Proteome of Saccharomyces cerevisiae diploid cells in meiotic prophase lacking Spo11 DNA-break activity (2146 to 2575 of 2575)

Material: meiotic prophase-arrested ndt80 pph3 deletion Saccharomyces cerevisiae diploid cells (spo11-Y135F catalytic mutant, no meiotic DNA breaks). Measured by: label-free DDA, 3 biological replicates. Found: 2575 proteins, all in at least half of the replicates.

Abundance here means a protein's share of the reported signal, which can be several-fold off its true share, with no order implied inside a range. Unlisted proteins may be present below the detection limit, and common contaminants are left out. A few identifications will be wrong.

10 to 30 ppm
ADP-ribosylation factor GTPase-activating protein effector protein 2 (AGE2); Probable proline--tRNA ligase, mitochondrial (AIM10); Altered inheritance rate of mitochondria protein 25 (AIM25); Adenine phosphoribosyltransferase 2 (APT2); ADP-ribosylation factor 3 (ARF3); Putative lipase ATG15 (ATG15); Bromodomain-containing factor 1 (BDF1); Ribosome biogenesis protein BMS1 (BMS1); UBP3-associated protein BRE5 (BRE5); Pre-mRNA-splicing helicase BRR2 (BRR2).
CCR4-associated factor 16 (CAF16); Thymidylate synthase (CDC21); Cell division control protein 24 (CDC24); Thymidylate kinase (CDC8); Protein CFT1 (CFT1); Conserved oligomeric Golgi complex subunit 8 (COG8); Ubiquinone biosynthesis protein COQ9, mitochondrial (COQ9); CDC5 pindle pole body anchor protein 1 (CSA1); Chromosome stability protein 9 (CST9); 2-deoxy-glucose resistant protein 2 (DGR2).
Serine--tRNA ligase, mitochondrial (DIA4); DNA damage response protein kinase DUN1 (DUN1); rRNA-processing protein EBP2 (EBP2); Fatty acid elongase 2 (ELO2); Elongator complex protein 6 (ELP6); Epsin-1 (ENT1); Serine/threonine-protein kinase ENV7 (ENV7); C-4 methylsterol oxidase ERG25 (ERG25); Protein ERP3 (ERP3); Family of serine hydrolases 1 (FSH1).
GPI transamidase component GAB1 (GAB1); Mediator of RNA polymerase II transcription subunit 15 (GAL11); 1,3-beta-glucanosyltransferase GAS4 (GAS4); Golgi to ER traffic protein 1 (GET1); GLC7-interacting protein 2 (GIP2); Transcriptional activator/repressor GIS1 (GIS1); Glutaredoxin-8 (GRX8); Histone acetyltransferase type B catalytic subunit (HAT1); HMG2-induced ER-remodeling protein 1 (HER1); Glutamyl-tRNA(Gln) amidotransferase subunit A, mitochondrial (HER2).
RING-box protein HRT1 (HRT1); SVP1-like protein 2 (HSV2); Probable alcohol acetyltransferase (IMO32); Inner membrane assembly complex subunit 17 (INA17); Protein IVY1 (IVY1); Importin subunit beta-5 (KAP114); Karyogamy protein KAR4 (KAR4); Ceramide synthase subunit LIP1 (LIP1); Endoplasmic reticulum junction formation protein lunapark (LNP1); LSM1-LSM7 complex subunit LSM1 (LSM1).
LSM complex subunit LSM3 (LSM3); Mitochondrial distribution and morphology protein 35 (MDM35); Large ribosomal subunit protein mL59 (MRPL25); Large ribosomal subunit protein bL31m (MRPL36); Small ribosomal subunit protein uS15m (MRPS28); N-alpha-acetyltransferase NAT5 (NAT5); Negative cofactor 2 complex subunit beta (NCB2); H/ACA ribonucleoprotein complex subunit NOP10 (NOP10); Nucleolar protein 13 (NOP13); Nucleolar complex protein 14 (NOP14).
Nucleolar protein 19 (NOP19); Nucleolar protein 9 (NOP9); Nucleoporin NUP1 (NUP1); Protein PCF11 (PCF11); Vacuolar membrane protein PEP3 (PEP3); Vacuolar membrane protease (PFF1); Ribose-phosphate pyrophosphokinase 4 (PRS4); Protein phosphatase 2C homolog 4 (PTC4); DNA repair protein RAD50 (RAD50); Decapping nuclease RAI1 (RAI1).
rRNA processing protein RCL1 (RCL1); Rho-GTPase-activating protein RGD3 (RGD3); E3 ubiquitin-protein ligase listerin (RKR1); Protein arginine N-methyltransferase 2 (RMT2); RNA exonuclease 1 (RNH70); DNA-directed RNA polymerase II subunit RPB7 (RPB7); DNA-directed RNA polymerase III subunit RPC3 (RPC82); Ribosome quality control complex subunit 1 (RQC1); RQC trigger complex subunit RQT4 (RQT4); Integral membrane protein SED5 (SED5).
Putative transcription factor SEF1 (SEF1); Eisosome protein SEG1 (SEG1); Seipin (SEI1); Phosphoserine phosphatase (SER2); Cytochrome oxidase assembly protein SHY1 (SHY1); Protein SIP5 (SIP5); Superkiller protein 3 (SKI3); Serine/threonine-protein kinase SKY1 (SKY1); Inner centromere protein SLI15 (SLI15); Leucine-rich repeat-containing protein SOG2 (SOG2).
Signal peptidase complex subunit 1 (SPC1); Sporulation-regulated protein 28 (SPR28); Sporulation-specific protein 2 (SPS2); Mediator of RNA polymerase II transcription subunit 20 (SRB2); Protein SUR7 (SUR7); Regulatory protein SWI6 (SWI6); Cell morphogenesis protein PAG1 (TAO3); Transcription initiation factor IIE subunit beta (TFA2); General transcription and DNA repair factor IIH subunit TFB6 (TFB6); Transcription initiation factor IIF subunit beta (TFG2).
Serine/threonine-protein kinase TOR1 (TOR1); Polyamine transporter 3 (TPO3); 3-ketodihydrosphingosine reductase TSC10 (TSC10); Uridine nucleosidase (URH1); U3 small nucleolar RNA-associated protein 5 (UTP5); Vacuolar protein-sorting-associated protein 24 (VPS24); Vacuolar protein sorting-associated protein 54 (VPS54); Protein WHI3 (WHI3); YAP1-binding protein 1 (YBP1); Uncharacterized protein YBR225W (YBR225W).
Uncharacterized ABC transporter ATP-binding protein YDR061W (YDR061W); MIP18 family protein YHR122W (YHR122W); TMEM14 protein homolog YJR085C (YJR085C); Uncharacterized protein YLR177W (YLR177W); Putative ATP-dependent RNA helicase YLR419W (YLR419W); Abasic site processing protein YMR114C (YMR114C); Uncharacterized membrane protein YNL320W (YNL320W); Cargo-transport protein YPP1 (YPP1); Ran-specific GTPase-activating protein 30 (YRB30); Ribosome biogenesis protein YTM1 (YTM1).

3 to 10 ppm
Aminodeoxychorismate synthase (ABZ1); Glucan endo-1,3-beta-D-glucosidase 2 (ACF2); Homocitrate dehydratase, mitochondrial (ACO2); Altered inheritance of mitochondria protein 39, mitochondrial (AIM39); Palmitoyltransferase AKR1 (AKR1); GDP-Man:Man(3)GlcNAc(2)-PP-Dol alpha-1,2-mannosyltransferase (ALG11); Diadenosine 5',5'''-P1,P4-tetraphosphate phosphorylase 2 (APA2); AP-2 complex subunit alpha (APL3); Inositol polyphosphate multikinase (ARG82); Probable NADPH:adrenodoxin oxidoreductase, mitochondrial (ARH1); Protein AST1 (AST1); Serine/threonine-protein kinase ATG1 (ATG1); Autophagy-related protein 17 (ATG17); Autophagy-related protein 22 (ATG22); Autophagy-related protein 39 (ATG39); Autophagy-related protein 9 (ATG9); Rho-GTPase-activating protein BAG7 (BAG7); Geranylgeranyl transferase type-2 subunit beta (BET2); Indoleamine 2,3-dioxygenase (BNA2); COMPASS component BRE2 (BRE2); Bypass of stop codon protein 2 (BSC2); Spindle assembly checkpoint protein BUB3 (BUB3); Bud site selection protein 14 (BUD14); EKC/KEOPS complex subunit BUD32 (BUD32); Ubiquitin ligase-binding protein BUL1 (BUL1); Cytochrome B pre-mRNA-processing protein 2 (CBP2).
Chitin synthase 3 (CHS3); DNA damage-binding protein CMR1 (CMR1); Hsp70/Hsp90 co-chaperone CNS1 (CNS1); MIOREX complex component 2 (COQ11); Ubiquinone biosynthesis protein COQ4, mitochondrial (COQ4); Cytochrome c oxidase assembly protein COX14 (COX14); Protein CASP (COY1); 2',3'-cyclic-nucleotide 3'-phosphodiesterase (CPD1); ATF/CREB activator 2 (CST6); Ataxin-10 homolog (CTR86); ATP-dependent RNA helicase DBP10 (DBP10); Delta(3,5)-Delta(2,4)-dienoyl-CoA isomerase (DCI1); tRNA pseudouridine(38/39) synthase (DEG1); Transcriptional regulatory protein DEP1 (DEP1); CTP-dependent diacylglycerol kinase 1 (DGK1); DOA4-independent degradation protein 4 (DID4); U3 small nucleolar RNA-associated protein 12 (DIP2); D-aminoacyl-tRNA deacylase (DTD1); Sodium/potassium exporting P-type ATPase 1 (ENA1); Ribosome biogenesis protein ENP2 (ENP2); Squalene epoxidase ERG1 (ERG1); Delta(14)-sterol reductase ERG24 (ERG24); ER-derived vesicles protein ERV41 (ERV41); Flavin adenine dinucleotide synthase (FAD1); Filament protein FIN1 (FIN1); Protein FMP25, mitochondrial (FMP25).
Methionyl-tRNA formyltransferase, mitochondrial (FMT1); Flippase kinase 1 (FPK1); Silencing boundary-establishment protein FUB1 (FUB1); ARF guanine-nucleotide exchange factor 1 (GEA1); Mitochondrial Rho GTPase 1 (GEM1); Glutamate--cysteine ligase (GSH1); Protein GTS1 (GTS1); GTPase-activating protein GYP1 (GYP1); GTPase-activating protein GYP6 (GYP6); Transcriptional activator HAA1 (HAA1); Serine/threonine-protein kinase HAL5 (HAL5); Transcriptional activator HAP5 (HAP5); HDA1 complex subunit 2 (HDA2); 5-aminolevulinate synthase, mitochondrial (HEM1); Putative glycosyltransferase HOC1 (HOC1); THO complex subunit HPR1 (HPR1); ERAD-associated E3 ubiquitin-protein ligase component HRD3 (HRD3); Ino eighty subunit 1 (IES1); Ino eighty subunit 4 (IES4); Translation initiation factor IF-2, mitochondrial (IFM1); N(6)-adenosine-methyltransferase IME4 (IME4); Vacuolar membrane-associated protein IML1 (IML1); U3 small nucleolar ribonucleoprotein protein IMP4 (IMP4); Pre-rRNA-processing protein IPI3 (IPI3); Inhibitory regulator protein IRA2 (IRA2); RNA polymerase II nuclear localization protein IWR1 (IWR1).
tRNA N6-adenosine threonylcarbamoyltransferase (KAE1); Importin beta-like protein KAP122 (KAP122); Serine/threonine-protein kinase KIN28 (KIN28); Kinesin-like protein KIP3 (KIP3); Glycolipid 2-alpha-mannosyltransferase (KRE2); Probable mannosyltransferase KTR4 (KTR4); Ceramide synthase LAC1 (LAC1); Long chronological lifespan protein 2 (LCL2); U2 small nuclear ribonucleoprotein A' (LEA1); Lipid droplet phospholipase 1 (LPL1); Exosome complex protein LRP1 (LRP1); Monopolin complex subunit LRS4 (LRS4); Protein LUC7 (LUC7); GTPase-activating protein GYP2 (MDR1); Mediator of RNA polymerase II transcription subunit 1 (MED1); Meiosis protein 5 (MEI5); THO complex subunit MFT1 (MFT1); Maintenance of mitochondrial morphology protein 1 (MMM1); Manganese resistance protein MNR2 (MNR2); DBF2 kinase activator protein MOB1 (MOB1); Protein yippee-like MOH1 (MOH1); Protein MPE1 (MPE1); U3 small nucleolar RNA-associated protein MPP10 (MPP10); M-phase phosphoprotein 6 homolog (MPP6); Multiple RNA-binding domain-containing protein 1 (MRD1); rRNA methyltransferase 1, mitochondrial (MRM1).
Small ribosomal subunit protein bS6m (MRP17); Large ribosomal subunit protein bL28m (MRPL24); Large ribosomal subunit protein mL40 (MRPL28); Large ribosomal subunit protein mL60 (MRPL31); Large ribosomal subunit protein bL32m (MRPL32); Large ribosomal subunit protein mL43 (MRPL51); Small ribosomal subunit protein uS11m (MRPS18); Small ribosomal subunit protein uS5m (MRPS5); Rab proteins geranylgeranyltransferase component A (MRS6); Lysine--tRNA ligase, mitochondrial (MSK1); Threonine--tRNA ligase, mitochondrial (MST1); Mitochondrial translation factor 2 (MTF2); GTPase MTG2, mitochondrial (MTG2); Splicing factor MUD2 (MUD2); Mitochondrial zinc maintenance protein 1, mitochondrial (MZM1); Putative N-terminal acetyltransferase 2 (NAT2); NAP1-binding protein 2 (NBP2); Negative growth regulatory protein NGR1 (NGR1); Non-histone protein 10 (NHP10); Deaminated glutathione amidase (NIT2); Nonsense-mediated mRNA decay protein 2 (NMD2); Nonsense-mediated mRNA decay protein 5 (NMD5); Nitrogen network kinase 1 (NNK1); Protein N-terminal and lysine N-methyltransferase EFM7 (NNT1); Nucleolar complex protein 4 (NOC4); Nucleolar protein 4 (NOP4).
Ribosome biogenesis protein NOP53 (NOP53); Nitrogen permease reactivator protein (NPR1); Mediator of RNA polymerase II transcription subunit 5 (NUT1); Vacuolar v-SNARE NYV1 (NYV1); Putative tyrosine-protein phosphatase OCA1 (OCA1); Initiation-specific alpha-1,6-mannosyltransferase (OCH1); Mitochondrial metalloendopeptidase OMA1 (OMA1); Oxysterol-binding protein homolog 3 (OSH3); OTU domain-containing protein 2 (OTU2); Mitochondrial inner membrane protein OXA1 (OXA1); Oxidation resistance protein 1 (OXR1); Protein PAL1 (PAL1); PAN2-PAN3 deadenylation complex subunit PAN3 (PAN3); Protein PAR32 (PAR32); PHO85 cyclin-6 (PCL6); Rhomboid protein 1, mitochondrial (PCP1); 3',5'-cyclic-nucleotide phosphodiesterase 1 (PDE1); Syntaxin PEP12 (PEP12); Vacuolar segregation protein PEP7 (PEP7); Pore and endoplasmic reticulum protein of 33 kDa (PER33); Glutamyl-tRNA(Gln) amidotransferase subunit B, mitochondrial (PET112); Peroxisomal ATPase PEX1 (PEX1); Peroxisomal biogenesis factor 3 (PEX3); Peroxisomal ATPase PEX6 (PEX6); Peroxisomal targeting signal 2 receptor (PEX7); CDP-diacylglycerol--glycerol-3-phosphate 3-phosphatidyltransferase (PGS1).
Inorganic phosphate transporter PHO84 (PHO84); Deoxyribodipyrimidine photo-lyase, mitochondrial (PHR1); Glutamine sensor PIB2 (PIB2); Mitochondrial phosphate carrier protein 2 (PIC2); Peptide-N(4)-(N-acetyl-beta-glucosaminyl)asparagine amidase (PNG1); DNA polymerase delta catalytic subunit (POL3); DNA polymerase delta small subunit (POL31); rDNA transcriptional regulator POL5 (POL5); Nucleoporin POM34 (POM34); U4/U6 small nuclear ribonucleoprotein PRP4 (PRP4); RING finger protein PSH1 (PSH1); Tyrosine-protein phosphatase 1 (PTP1); Protein PUN1 (PUN1); Periodic tryptophan protein 2 (PWP2); Flap endonuclease 1 (RAD27); Protein farnesyltransferase/geranylgeranyltransferase type-1 subunit alpha (RAM2); Regulator of V-ATPase in vacuolar membrane protein 1 (RAV1); Man(5)GlcNAc(2)-PP-dolichol translocation protein RFT1 (RFT1); Rho-GTPase-activating protein RGD2 (RGD2); Mediator of RNA polymerase II transcription subunit 14 (RGR1); Glucose transport transcription regulator RGT1 (RGT1); GTP-binding protein RHO2 (RHO2); Serine/threonine-protein kinase RIM15 (RIM15); pH-response regulator protein palA/RIM20 (RIM20); mRNA 3'-end-processing protein RNA15 (RNA15); Protein ROD1 (ROD1).
DNA-directed RNA polymerase III subunit RPC7 (RPC31); DNA-directed RNA polymerase III subunit RPC5 (RPC37); Ribonuclease P/MRP protein subunit RPP1 (RPP1); Ribosomal RNA-processing protein 15 (RRP15); Exosome complex component RRP43 (RRP43); Exosome complex component RRP46 (RRP46); Ribosome assembly protein 4 (RSA4); Small ribosomal subunit protein mS33 (RSM27); Probable serine/threonine-protein kinase RTK1 (RTK1); Zinc finger protein RTS2 (RTS2); tRNA (34-2'-O)-methyltransferase regulator RTT10 (RTT10); Regulator of Ty1 transposition protein 107 (RTT107); Transcriptional regulatory protein SAP30 (SAP30); Something about silencing protein 10 (SAS10); MAU2 chromatid cohesion factor homolog (SCC4); Serine/threonine-protein kinase SCH9 (SCH9); Acyl-coenzyme A diphosphatase SCS3 (SCS3); Ribosome maturation protein SDO1 (SDO1); SEH-associated protein 4 (SEA4); Exocyst complex component SEC10 (SEC10); Rab guanine nucleotide exchange factor SEC2 (SEC2); Exocyst complex component SEC5 (SEC5); Exocyst complex component SEC6 (SEC6); SET domain-containing protein 3 (SET3); Protein transport protein SFT1 (SFT1); Serine/threonine-protein kinase BUR1 (SGV1).
SIR4-interacting protein SIF2 (SIF2); Protein SIP4 (SIP4); Inositol diphosphatase SIW14 (SIW14); Protein SKG3 (SKG3); Protein SLG1 (SLG1); Phosphatidylinositol 4,5-bisphosphate-binding protein SLM2 (SLM2); Asparagine--tRNA ligase, mitochondrial (SLM5); Structural maintenance of chromosomes protein 2 (SMC2); Cell wall assembly regulator SMI1 (SMI1); Protein SMY2 (SMY2); SRP-independent targeting protein 1 (SND1); Transcription regulatory protein SNF2 (SNF2); Pre-mRNA-splicing factor SNU114 (SNU114); Sorting nexin-41 (SNX41); Protein SOF1 (SOF1); Protein SPA2 (SPA2); Sporulation-specific protein 73 (SPO73); Sporulation-specific wall maturation protein (SPS100); Protein SQS1 (SQS1); Mediator of RNA polymerase II transcription subunit 22 (SRB6); Inner nuclear membrane protein SRC1 (SRC1); Sulfiredoxin (SRX1); Serine/threonine-protein kinase STE11 (STE11); Serine/threonine-protein kinase STE20 (STE20); Protein STE50 (STE50); SWR1-complex protein 4 (SWC4).
Alpha N-terminal protein methyltransferase 1 (TAE1); SAGA complex/transcription factor TFIID complex subunit TAF9 (TAF9); Type 2A phosphatase-associated protein 42 (TAP42); tRNA threonylcarbamoyladenosine dehydratase 1 (TCD1); Transcription initiation factor IIE subunit alpha (TFA1); Transcription factor tau 138 kDa subunit (TFC3); Transcription factor tau 131 kDa subunit (TFC4); Transcription factor tau 55 kDa subunit (TFC7); Protein transport protein TIP20 (TIP20); AN1-type zinc finger protein TMC1 (TMC1); Protein TOM71 (TOM71); tRNA ligase (TRL1); tRNA (guanine(37)-N(1))-methyltransferase (TRM5); tRNA (32-2'-O)-methyltransferase regulator TRM732 (TRM732); tRNA (carboxymethyluridine(34)-5-O)-methyltransferase (TRM9); Trafficking protein particle complex subunit 31 (TRS31); 20S rRNA accumulation protein 4 (TSR4); S-adenosyl-L-methionine-dependent tRNA 4-demethylwyosine synthase (TYW1); tRNA wybutosine-synthesizing protein 3 (TYW3); Ubiquitin carboxyl-terminal hydrolase 10 (UBP10); UBX domain-containing protein 3 (UBX3); UBX domain-containing protein 6 (UBX6); Dihydroorotate dehydrogenase (fumarate) (URA1); Probable secreted beta-glucosidase UTH1 (UTH1); U3 small nucleolar RNA-associated protein 21 (UTP21); U3 small nucleolar RNA-associated protein 7 (UTP7).
NAD(+) kinase (UTR1); Vacuolar import and degradation protein 22 (VID22); Vacuolar ATPase assembly protein VMA22 (VMA22); V0 assembly protein 1 (VOA1); Vacuolar protein sorting-associated protein 16 (VPS16); Vacuolar protein sorting-associated protein 17 (VPS17); Vacuolar protein sorting-associated protein 28 (VPS28); Phosphatidylinositol 3-kinase VPS34 (VPS34); Vacuolar protein sorting-associated protein 52 (VPS52); Vacuolar protein sorting-associated protein 64 (VPS64); Vacuolar protein sorting-associated protein 70 (VPS70); Vacuolar protein sorting-associated protein 75 (VPS75); Vacuolar basic amino acid transporter VSB1 (VSB1); Vacuolar protein sorting-associated protein VTA1 (VTA1); YAP1-binding protein 2 (YBP2); Uncharacterized protein YBR255C-A (YBR255C-A); CDC25-like phosphatase YCH1 (YCH1); Lipid-anchored protein YDL012C (YDL012C); Putative uncharacterized protein YDL057W (YDL057W); Uncharacterized protein YDL183C (YDL183C); Uncharacterized mitochondrial outer membrane protein YDR381C-A (YDR381C-A); Uncharacterized protein YER034W (YER034W); Uncharacterized mitochondrial carrier YFR045W (YFR045W); Uncharacterized protein YGR127W (YGR127W); Protein IMPACT homolog (YIH1); Protein YIP4 (YIP4).
Uncharacterized protein YKL023W (YKL023W); Uncharacterized protein YLR149C (YLR149C); Uncharacterized protein YMR209C (YMR209C); Uncharacterized protein YMR295C (YMR295C); Uncharacterized protein YNL193W (YNL193W); Protein OS-9 homolog (YOS9); Vacuolar cation-transporting ATPase YPK9 (YPK9); GTP-binding protein YPT10 (YPT10); Zinc finger transcription factor YRR1 (YRR1).

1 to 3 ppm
DNA polymerase epsilon subunit B (DPB2); E3 ubiquitin-protein ligase MAG2 (MAG2); Endonuclease NBR9 (NBR9); Probable prephenate dehydratase (PHA2); Serine/threonine-protein phosphatase 1 regulatory subunit PIG1 (PIG1); Platinum sensitivity protein 3 (PSY3); RFX-like DNA-binding protein RFX1 (RFX1); DNA-directed RNA polymerase III subunit RPC9 (RPC17); Superkiller protein 7 (SKI7); General transcription and DNA repair factor IIH subunit SSL1 (SSL1); Protein SYG1 (SYG1); Pre-rRNA-processing protein TSR2 (TSR2); Probable gluconokinase (YDR248C); ATP-dependent DNA helicase II subunit 2 (YKU80); Protein ZRG17 (ZRG17).